# hspd1 – 60 kDa heat shock protein, mitochondrial in Danio rerio

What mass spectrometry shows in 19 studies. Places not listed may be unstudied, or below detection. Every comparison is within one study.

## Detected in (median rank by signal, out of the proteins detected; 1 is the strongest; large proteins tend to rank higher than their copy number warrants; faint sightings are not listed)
* sperm [no. 32 of 4700 (1 study)]
* atrium [no. 85 of 5300 (1 study)]
* ventricle [no. 88 of 5000 (1 study)]
* PAC2 cells [no. 100 of 6400 (1 study)]
* testis [no. 43 of 1100 (1 study)]
* liver [no. 91 of 3000 (2 studies, 59 to 120)]
* embryo [no. 72 of 1500 (3 studies, 17 to 75)]
* larva [no. 80 of 1300 (1 study)]
* larval trunk [no. 230 of 5700 (1 study)]
* endothelial cells [no. 170 of 2000 (1 study)]
* heart [no. 140 of 1200 (1 study)]
* eye [no. 210 of 1700 (2 studies)]
* medulla oblongata [no. 160 of 580 (1 study)]
* tectum and habenula [no. 180 of 720 (1 study)]
* heart ventricle [no. 150 of 440 (1 study)]
* heart atrium [no. 210 of 830 (1 study)]
* telencephalon [no. 310 of 700 (1 study)]
* gastrointestinal tract [no. 740 of 1700 (1 study)]

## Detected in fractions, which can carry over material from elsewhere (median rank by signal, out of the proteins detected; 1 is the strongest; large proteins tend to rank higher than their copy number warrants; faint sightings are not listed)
* skeletal muscle, mitochondria [no. 42 of 1100 (1 study)]
* retina photoreceptors, outer segments [no. 96 of 1000 (1 study)]

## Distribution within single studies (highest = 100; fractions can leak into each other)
* fractions of heart ventricle: whole 100, half-decellularized extracellular matrix 76, decellularized extracellular matrix 49

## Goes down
* zebrafish PAC2 embryonic cell line cultured cells | day 28 (late stationary phase) vs day 4 (early exponential phase) | 1.6× (n=3)